CT16187 – 3-hydroxyisobutyryl-CoA hydrolase, mitochondrial, Drosophila melanogaster

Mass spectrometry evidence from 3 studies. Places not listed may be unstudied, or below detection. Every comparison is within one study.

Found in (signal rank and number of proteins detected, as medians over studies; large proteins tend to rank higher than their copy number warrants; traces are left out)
* head — no. 880 of 3800 (1 study)
* flight muscle — no. 1100 of 2200 (1 study)

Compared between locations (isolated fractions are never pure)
* jump muscle vs flight muscle — Drosophila melanogaster — 1.8× lower (n=2)